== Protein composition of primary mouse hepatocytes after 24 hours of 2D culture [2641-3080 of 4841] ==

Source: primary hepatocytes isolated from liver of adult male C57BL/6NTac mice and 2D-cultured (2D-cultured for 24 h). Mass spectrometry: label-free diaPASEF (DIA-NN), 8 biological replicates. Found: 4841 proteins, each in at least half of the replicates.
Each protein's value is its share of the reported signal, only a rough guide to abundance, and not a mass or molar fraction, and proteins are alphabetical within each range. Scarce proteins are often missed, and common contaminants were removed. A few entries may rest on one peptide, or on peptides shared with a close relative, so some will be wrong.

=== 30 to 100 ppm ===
Alkbh3
Amt
B4galnt1
Bag4
Bola3
Ca8
Cdk11b
Cox20
Crybb3
Csnk2a1
Ctdp1
Dap3
Dennd4c
Drg1
Emc1
Emc3
Fkbp15
Flot2
Gca
Gigyf1
Gpx4
Hip1r
Hnrnpll
Hook3
Htra2
Ilvbl
Itprid2
Klf13
Limd1
Lsm7
Lyplal1
Metap1
Mmaa
Morf4l1/Morf4l2
Mrpl16
Mrpl23
Mrps25
Mta2
Mtfp1
Ncbp3
Nrbf2
Nsmce2
Nup54
Otud4
Polr1d
Ppcs
Ppp4r2
Psmb10
Psmb4
Raly
Rdh11
Retsat
Rhot2
Snrpb2
Snx4
Snx6
Stx17
Supv3l1
Synpo
Tapbpl
Tcp11l2
Thyn1
Tnfrsf12a
Triobp
Ufl1
Vnn1
Zc3h4
Zfyve16

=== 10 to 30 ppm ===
Abcb10
Abcc3
Ablim1
Acbd3
Acmsd
Acnat1
Acsl4
Actl6a
Add1
Adss1
Adss2
Ahcyl2
Akr1b1
Alg5
Ampd2
Ankle2
Ap1s1
Aplp2
Aprt
Arhgef12
Arl1
Arl8a/Arl8b
Arsa
Atf3
Atg13
Atp2b1
Atrx
Aven
Azgp1
B1ARW8 – Uncharacterized protein C1orf122 homolog
Bacc1
Bad
Bak1
Bckdk
Bloc1s1
Bloc1s2
Bloc1s3
Bpnt2
Brd3
Brd4
Bri3bp
C2cd2
Cacybp
Cant1
Casp3
Cc2d1a
Ccdc167
Cd63
Chchd5
Chmp1a
Chmp2b
Chmp7
Chtop
Clasp1/Clasp2
Cldn1
Clec2d
Cmtm4
Coa3
Col18a1
Coq8b
Creld1
Crlf3
Crtc2
Cstf2t
Cstf3
Ctps1
Cul2
Cyp2b10
Cyp2j5
Cyp3a25
Cyp4a12a
Cystm1
Dab2
Dazap1
Dcakd
Ddx42
Dennd1a
Derl2
Dhrs7
Diablo
Diaph1
Dlg3
Dnajc19
Dnajc9
Dnph1
Dohh
Drg2
Dsc2
Dtnb
Dync1i2
Eaf1
Ecm1
Ecpas
Eif2ak2
Eipr1
Emc6
Epb41l2
Epn2
Ergic1
Erlin2
Ero1b
Esam
Exoc3
Fads1
Fam241b
Fas
Fbxo6
Fcgr2
Fcho2
Fetub
Fgf1
Fggy
Fhip2a
Fis1
Flii
Fosl1
Ftsj3
Gak
Gale
Galt
Gars1
Gart
Gas2
Gatad2a
Gatd1
Gbp2
Gch1
Gda
Gfm2
Gfpt1
Gfus
Glmp
Gnai3
Gnl3
Gnpnat1
Golga1
Gpatch11
Gpd1l
Gtf2e1
Hamp
Hcfc1
Hddc2
Hfe
Hgsnat
Homer1
Hrg
Hspb6
Hykk
Inf2
Iqgap1
Isca1
Itgav
Itpr1
Iws1
Jpt1
Kct2
Knop1
Kpna1
Kti12
Larp7
Lcat
Lgalsl
Lmf1
Lnpep
Lnpk
Lsm14b
Luzp1
Magi1
Manba
Map1lc3b
Map2k4
Mapre3
Mcur1
Meaf6
Med10
Med21
Med8
Med9
Memo1
Mfn2
Miga2
Mocs1
Morc3
Mre11
Mrfap1
Mrpl13
Mrpl34
Mrpl42
Mrpl44
Mrps26
Mrps27
Mrps30
Mrps5
Mrtfb
Msrb3
Mthfd1l
Mthfs
Mtif2
Mul1
Mydgf
Myl11
Myo6
Nagpa
Nags
Ncbp2
Ncor1
Ndufa4l2
Ndufaf1
Nelfa
Nfia
Nmi
Nol8
Nop53
Nosip
Nrk
Nsdhl
Nup35
Nup88
Oasl1
Obi1
Ormdl3/Ormdl2
Otud3
P2rx4
Pde4dip
Pepd
Pfkl
Pgp
Phf20l1
Pik3c2a
Pitpnb
Plaa
Pld3
Plekha6
Plg
Pole3
Polr1e
Polr2a
Pom121
Pon2
Ppil1
Ppp1ca/Ppp1cb/Ppp1cc
Ppp1r10
Ppp1r21
Ppp4r1
Pptc7
Prkaa2
Prodh2
Prpf40b
Prps1
Prpsap1
Prrc2b
Prxl2b
Psmb8
Psmd12
Psmd14
Ptk2b
Ptpn23
Puf60
Q3TQI7 – Splicing factor C9orf78 homolog
Q8C3W1 – Uncharacterized protein C1orf198 homolog
Q91WE4 – UPF0729 protein C18orf32 homolog
Rab32
Rabl6
Rad21
Ralb
Rap2c
Rbm12
Rbm25
Rbm47
Rdh14
Reps1
Retreg3
Rex1bd
Rilp
Rnf13
Rnmt
Rpl28
Rprd1a
Rras/Rras2
Rrp15
Rrp1b
Rrp36
Saal1
Scaf8
Sdc2
Sec23ip
Selenoi
Selenot
Serping1
Sf3b3
Sfxn2
Shc1
Skic8
Slc30a1
Slc38a10
Slc44a1
Slc6a6/Slc6a13/Slc6a12
Slu7
Smarce1
Smim14
Smpdl3a
Snx15
Sp100
Spty2d1
Srek1
Srp19
Stx2
Stx5
Sumo1
Supt16h
Swap70
Tacc2
Tank
Tapt1
Tcf25
Tepsin
Tff2
Tfr2
Thoc1
Thoc2
Timm17b
Tjp3
Tm9sf2
Tma7
Tmed2
Tmem11
Tmem120a
Tmem126b
Tnfrsf10b
Tnrc6b
Tns2
Tollip
Top2b
Tox4
Tpmt
Tra2a
Trim14
Trip4
Tsr2
Tssc4
Ttc32
Ube2d3/Ube2d1/Ube2d2
Ube2z
Ube4b
Ubp1
Ufc1
Ufsp2
Unc119b
Uqcr11
Uri1
Uros
Usp16
V1ra11/Vmn1r45/Vmn1r48
Vps13c
Wars1
Wbp2
Wdr44
Wipf3
Wnk1
Wrnip1
Wtap
Xpnpep3
Xrn2
Yy1
Zc3h14
Zdhhc5
Zfand6
Zfp36l1
Zfpl1
Zhx3
Znrf2
Zwint